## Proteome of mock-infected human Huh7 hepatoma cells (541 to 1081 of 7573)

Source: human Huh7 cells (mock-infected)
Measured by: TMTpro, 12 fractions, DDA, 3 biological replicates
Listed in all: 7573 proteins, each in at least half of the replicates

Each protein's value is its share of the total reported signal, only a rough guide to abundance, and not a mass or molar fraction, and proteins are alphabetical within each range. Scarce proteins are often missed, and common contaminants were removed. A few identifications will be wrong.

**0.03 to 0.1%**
A1CF [Q9NQ94]; ABCE1 [P61221]; ABCF1 [Q8NE71]; ACACA [Q13085]; ACAD9 [Q9H845]; ACADM [P11310]; ACAT2 [Q9BWD1]; ACOX1 [Q15067]; ACTL6A [O96019]; ACTR3 [P61158]; AGMAT [Q9BSE5]; AHSA1 [O95433]; AIMP2 [Q13155]; AK2 [P54819]; ALCAM [Q13740]; ALDH1B1 [P30837]; ALYREF [Q86V81]; ANP32A [P39687]; ANPEP [P15144]; ANXA4 [P09525]; AP2B1 [P63010]; AP2M1 [Q96CW1]; APEX1 [P27695]; ARID3A [Q99856]; ARPC2 [O15144]; ATAD3B [Q5T9A4]; ATL3 [Q6DD88]; ATP13A1 [Q9HD20].
ATP2B1 [P20020]; ATP6V1A [P38606]; ATXN2L [Q8WWM7]; BAZ1B [Q9UIG0]; BCAM [P50895]; BRIX1 [Q8TDN6]; C1QBP [Q07021]; CAPRIN1 [Q14444]; CBX3 [Q13185]; CDC42 [P60953]; CDK1 [P06493]; CEMIP2 [Q9UHN6]; CENPV [Q7Z7K6]; CERS2 [Q96G23]; CHCHD3 [Q9NX63]; CHERP [Q8IWX8]; CKB [P12277]; CLIC1 [O00299]; CLPX [O76031]; CLUH [O75153]; COX5B [P10606]; CPNE3 [O75131]; CPOX [P36551]; CSNK2A1 [P68400]; CTNND1 [O60716]; CTPS1 [P17812]; DARS2 [Q6PI48]; DDX1 [Q92499].
DDX23 [Q9BUQ8]; DDX27 [Q96GQ7]; DDX46 [Q7L014]; DECR1 [Q16698]; DIAPH1 [O60610]; DKC1 [O60832]; DPP3 [Q9NY33]; DYNLL1 [P63167]; EBP [Q15125]; ECPAS [Q5VYK3]; EHHADH [Q08426]; EIF3H [O15372]; EIF4G2 [P78344]; EIF5B [O60841]; ERP44 [Q9BS26]; EWSR1 [Q01844]; EXOSC10 [Q01780]; EZR [P15311]; FAM3C [Q92520]; FDFT1 [P37268]; FEN1 [P39748]; FKBP11 [Q9NYL4]; FLOT2 [Q14254]; FUBP1 [Q96AE4]; FUBP3 [Q96I24]; FUS [P35637]; GEMIN5 [Q8TEQ6]; GFPT1 [Q06210].
GNL2 [Q13823]; GOT1 [P17174]; GSR [P00390]; GSTO1 [P78417]; GTF3C1 [Q12789]; HIBCH [Q6NVY1]; HINT1 [P49773]; HMGA1 [P17096]; HMGN1 [P05114]; HNRNPH3 [P31942]; HSD17B10 [Q99714]; HSDL2 [Q6YN16]; IDE [P14735]; KPNA2 [P52292]; LSS [P48449]; LTA4H [P09960]; MAOB [P27338]; MAPRE1 [Q15691]; MAT2A [P31153]; MDN1 [Q9NU22]; MIX23 [Q4VC31]; MTA2 [O94776]; MTCH2 [Q9Y6C9]; MTHFD1L [Q6UB35]; MTREX [P42285]; MYL12B [O14950]; MYL6 [P60660]; NAA15 [Q9BXJ9].
NADK2 [Q4G0N4]; NDUFS1 [P28331]; NDUFS2 [O75306]; NHERF1 [O14745]; NIPSNAP1 [Q9BPW8]; NME1 [P15531]; NNT [Q13423]; NPEPPS [P55786]; NSDHL [Q15738]; NSF [P46459]; NSFL1C [Q9UNZ2]; NUFIP2 [Q7Z417]; NUP133 [Q8WUM0]; NUP153 [P49790]; NUP214 [P35658]; P3H1 [Q32P28]; PABPC4 [Q13310]; PALS2 [Q9NZW5]; PCBP1 [Q15365]; PCK2 [Q16822]; PDLIM1 [O00151]; PDS5A [Q29RF7]; PDS5B [Q9NTI5]; PECR [Q9BY49]; PES1 [O00541]; PGAM1 [P18669]; PGM1 [P36871]; PMPCA [Q10713].
PMPCB [O75439]; PNN [Q9H307]; PNPT1 [Q8TCS8]; POLR1A [O95602]; POLR2B [P30876]; PPIF [P30405]; PPP2R1A [P30153]; PRKAR2A [P13861]; PRPF40A [O75400]; PRRC2C [Q9Y520]; PSIP1 [O75475]; PSMA6 [P60900]; PSMC4 [P43686]; PSMC6 [P62333]; PSMD12 [O00232]; PSMD3 [O43242]; PSMD6 [Q15008]; PUF60 [Q9UHX1]; PUM3 [Q15397]; RAB14 [P61106]; RAD23B [P54727]; RAD50 [Q92878]; RALA [P11233]; RANBP1 [P43487]; RBM28 [Q9NW13]; RCC2 [Q9P258]; RDH11 [Q8TC12]; RPA1 [P27694].
RPL18A [Q02543]; RPL22 [P35268]; RPL26 [P61254]; RPL27A [P46776]; RPL30 [P62888]; RPL32 [P62910]; RPS12 [P25398]; RPS14 [P62263]; RPS24 [P62847]; RPS25 [P62851]; RPS5 [P46782]; RPS8 [P62241]; RPSA [P08865]; RRM1 [P23921]; RRP1B [Q14684]; RTCB [Q9Y3I0]; RTN4 [Q9NQC3]; SACM1L [Q9NTJ5]; SAE1 [Q9UBE0]; SBDS [Q9Y3A5]; SCARB1 [Q8WTV0]; SCFD1 [Q8WVM8]; SDF4 [Q9BRK5]; SDHB [P21912]; SEPTIN7 [Q16181]; SEPTIN9 [Q9UHD8]; SF3A3 [Q12874]; SLC25A11 [Q02978].
SLC25A20 [O43772]; SLIRP [Q9GZT3]; SMARCA4 [P51532]; SMC2 [O95347]; SMC4 [Q9NTJ3]; SMCHD1 [A6NHR9]; SMU1 [Q2TAY7]; SNRNP70 [P08621]; SON [P18583]; SQLE [Q14534]; SRP68 [Q9UHB9]; SRP72 [O76094]; SRPRA [P08240]; SRPRB [Q9Y5M8]; SRRM2 [Q9UQ35]; SRSF1 [Q07955]; SRSF9 [Q13242]; SSR4 [P51571]; ST13 [P50502]; STMN1 [P16949]; STOM [P27105]; STOML2 [Q9UJZ1]; SUCLG1 [P53597]; SUCLG2 [Q96I99]; SUGP2 [Q8IX01]; TBRG4 [Q969Z0]; TCERG1 [O14776]; THRAP3 [Q9Y2W1].
TMCO1 [Q9UM00]; TMED10 [P49755]; TMEM214 [Q6NUQ4]; TPM3 [P06753]; TPP2 [P29144]; TRA2B [P62995]; TRMT10C [Q7L0Y3]; TUBB [P07437]; U2SURP [O15042]; UBA2 [Q9UBT2]; UBTF [P17480]; UFL1 [O94874]; USO1 [O60763]; USP5 [P45974]; UTRN [P46939]; VAPB [O95292]; WDR12 [Q9GZL7]; WDR43 [Q15061]; WFS1 [O76024]; XPO1 [O14980]; XRN2 [Q9H0D6]; YME1L1 [Q96TA2]; ZNF326 [Q5BKZ1]; ZNF638 [Q14966].

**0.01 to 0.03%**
ABCF2 [Q9UG63]; ABHD10 [Q9NUJ1]; ACOT1 [Q86TX2]; ACSS3 [Q9H6R3]; ADD1 [P35611]; ADSL [P30566]; AGK [Q53H12]; AGR2 [O95994]; AHCTF1 [Q8WYP5]; AK3 [Q9UIJ7]; ALDH3A2 [P51648]; ALDH9A1 [P49189]; AP1B1 [Q10567]; AP1G1 [O43747]; AP2A1 [O95782]; API5 [Q9BZZ5]; APRT [P07741]; ARF1 [P84077]; ARHGDIA [P52565]; ARID1A [O14497]; ARL6IP1 [Q15041]; ARPC3 [O15145]; ARPC4 [P59998]; ATAD3A [Q9NVI7]; ATP1B3 [P54709]; ATP5F1E [P56381]; BAG2 [O95816].
BLMH [Q13867]; BMS1 [Q14692]; BUB3 [O43684]; BZW2 [Q9Y6E2]; CAD [P27708]; CAPN1 [P07384]; CAPZA1 [P52907]; CAPZB [P47756]; CCDC86 [Q9H6F5]; CDC73 [Q6P1J9]; CEBPZ [Q03701]; CGN [Q9P2M7]; CLPB [Q9H078]; CLPTM1 [O96005]; CLTA [P09496]; CNOT1 [A5YKK6]; CNPY2 [Q9Y2B0]; COPS2 [P61201]; COPS4 [Q9BT78]; CORO1B [Q9BR76]; COX5A [P20674]; CPSF6 [Q16630]; CRYZ [Q08257]; CSNK2A2 [P19784]; CSTF3 [Q12996]; CTNNB1 [P35222]; CTNNBL1 [Q8WYA6].
CTSB [P07858]; CYB5B [O43169]; CYC1 [P08574]; DBI [P07108]; DCXR [Q7Z4W1]; DDX24 [Q9GZR7]; DDX54 [Q8TDD1]; DEK [P35659]; DIS3 [Q9Y2L1]; DNAJA2 [O60884]; DNAJC3 [Q13217]; DNM1L [O00429]; DNMT1 [P26358]; DNTTIP2 [Q5QJE6]; DPM1 [O60762]; DTYMK [P23919]; EEF1D [P29692]; EGFR [P00533]; EIF1AX [P47813]; EIF2S2 [P20042]; EIF3E [P60228]; EIF3M [Q7L2H7]; EIF5 [P55010]; ELAC2 [Q9BQ52]; ELP1 [O95163]; EMC1 [Q8N766]; EPPK1 [P58107].
ERGIC1 [Q969X5]; ERH [P84090]; ESF1 [Q9H501]; ETF1 [P62495]; FAF2 [Q96CS3]; FAM151A [Q8WW52]; FAM162A [Q96A26]; FANCI [Q9NVI1]; FKBP10 [Q96AY3]; FKBP3 [Q00688]; FNDC3B [Q53EP0]; GAR1 [Q9NY12]; GBF1 [Q92538]; GLO1 [Q04760]; GLRX3 [O76003]; GMPS [P49915]; GNL3 [Q9BVP2]; GNS [P15586]; GOLGA4 [Q13439]; GRHPR [Q9UBQ7]; GRSF1 [Q12849]; GRWD1 [Q9BQ67]; GSS [P48637]; GSTK1 [Q9Y2Q3]; H1-10 [Q92522]; H2AZ2 [Q71UI9]; HACD3 [Q9P035].
HCCS [P53701]; HDAC2 [Q92769]; HELLS [Q9NRZ9]; HEXB [P07686]; HK2 [P52789]; HMGB2 [P26583]; HMGB3 [O15347]; HMGN2 [P05204]; HNRNPUL1 [Q9BUJ2]; HSD17B12 [Q53GQ0]; HTATIP2 [Q9BUP3]; ICAM1 [P05362]; IDH3B [O43837]; IDI1 [Q13907]; IGF2R [P11717]; IPO7 [O95373]; IQGAP2 [Q13576]; JUP [P14923]; LAMC1 [P11047]; LAMP2 [P13473]; LARP1 [Q6PKG0]; LEMD3 [Q9Y2U8]; LGALS3 [P17931]; LIG3 [P49916]; MACF1 [Q9UPN3]; MAGOH [P61326]; MAN1A1 [P33908].
MAN2A1 [Q16706]; MANF [P55145]; MAPK1 [P28482]; MARCKSL1 [P49006]; MCCC2 [Q9HCC0]; MIA3 [Q5JRA6]; MMUT [P22033]; MOV10 [Q9HCE1]; MPHOSPH10 [O00566]; MPST [P25325]; MRPL1 [Q9BYD6]; MRPL11 [Q9Y3B7]; MRPL15 [Q9P015]; MRPL19 [P49406]; MRPL28 [Q13084]; MRPL3 [P09001]; MRPL39 [Q9NYK5]; MRPL45 [Q9BRJ2]; MRPS23 [Q9Y3D9]; MRPS27 [Q92552]; MRPS7 [Q9Y2R9]; MRPS9 [P82933]; MRTO4 [Q9UKD2]; MSH2 [P43246]; MSH6 [P52701]; MSMO1 [Q15800]; MTDH [Q86UE4].
MYO18A [Q92614]; MYO6 [Q9UM54]; NAP1L1 [P55209]; NCBP1 [Q09161]; NCOA5 [Q9HCD5]; NDUFA4 [O00483]; NDUFS3 [O75489]; NDUFV1 [P49821]; NES [P48681]; NIPBL [Q6KC79]; NLN [Q9BYT8]; NOL6 [Q9H6R4]; NUDT21 [O43809]; NUP160 [Q12769]; NUP50 [Q9UKX7]; OGDH [Q02218]; OLA1 [Q9NTK5]; OPA1 [O60313]; PABPN1 [Q86U42]; PFAS [O15067]; PFDN2 [Q9UHV9]; PGRMC1 [O00264]; PHF3 [Q92576]; PICALM [Q13492]; PLOD3 [O60568]; POLDIP2 [Q9Y2S7]; PPID [Q08752].
PRDX5 [P30044]; PRMT5 [O14744]; PRPF3 [O43395]; PRPF4 [O43172]; PRRC2A [P48634]; PSAP [P07602]; PSMA4 [P25789]; PSMB1 [P20618]; PSMB5 [P28074]; PSMC5 [P62195]; PSMD4 [P55036]; PSPH [P78330]; PTGES3 [Q15185]; PTPN1 [P18031]; PWP2 [Q15269]; PYCR2 [Q96C36]; PYGL [P06737]; RAB18 [Q9NP72]; RAB21 [Q9UL25]; RAB5C [P51148]; RAC1 [P63000]; RAE1 [P78406]; RAP1B [P61224]; RBM10 [P98175]; RBM12 [Q9NTZ6]; RBM17 [Q96I25]; RBM3 [P98179].
RBM39 [Q14498]; REXO4 [Q9GZR2]; RFC1 [P35251]; RFC4 [P35249]; RPF2 [Q9H7B2]; RPL29 [P47914]; RPL31 [P62899]; RPL36 [Q9Y3U8]; RPL37A [P61513]; RPS15 [P62841]; RPS23 [P62266]; RRP1 [P56182]; SAP18 [O00422]; SARNP [P82979]; SARS1 [P49591]; SART1 [O43290]; SART3 [Q15020]; SCARB2 [Q14108]; SCCPDH [Q8NBX0]; SCD [O00767]; SCRIB [Q14160]; SEC22B [O75396]; SEC23IP [Q9Y6Y8]; SEC24C [P53992]; SET [Q01105]; SF3A2 [Q15428]; SFXN1 [Q9H9B4].
SGPL1 [O95470]; SKIC8 [Q9GZS3]; SLC39A14 [Q15043]; SLTM [Q9NWH9]; SMARCA1 [P28370]; SMARCC1 [Q92922]; SNAP23 [O00161]; SNRNP40 [Q96DI7]; SNRPA1 [P09661]; SNRPD1 [P62314]; SNRPG [P62308]; SNW1 [Q13573]; SOD1 [P00441]; SPCS1 [Q9Y6A9]; SQSTM1 [Q13501]; SRSF7 [Q16629]; SSRP1 [Q08945]; SUB1 [P53999]; SUPT5H [O00267]; SUPT6H [Q7KZ85]; TARS1 [P26639]; TBL2 [Q9Y4P3]; TBL3 [Q12788]; TCAF1 [Q9Y4C2]; TFG [Q92734]; THOC1 [Q96FV9]; TJP1 [Q07157].
TM9SF4 [Q92544]; TMED2 [Q15363]; TMED7 [Q9Y3B3]; TMEM33 [P57088]; TMEM43 [Q9BTV4]; TMPO [P42166]; TPX2 [Q9ULW0]; TSFM [P43897]; TWF1 [Q12792]; U2AF1 [Q01081]; UBR4 [Q5T4S7]; UGP2 [Q16851]; UMPS [P11172]; USP10 [Q14694]; USP7 [Q93009]; WDR36 [Q8NI36]; XPO5 [Q9HAV4]; YBX1 [P67809]; YLPM1 [P49750]; YWHAG [P61981]; YWHAQ [P27348]; ZC3HAV1 [Q7Z2W4]; ZFR [Q96KR1].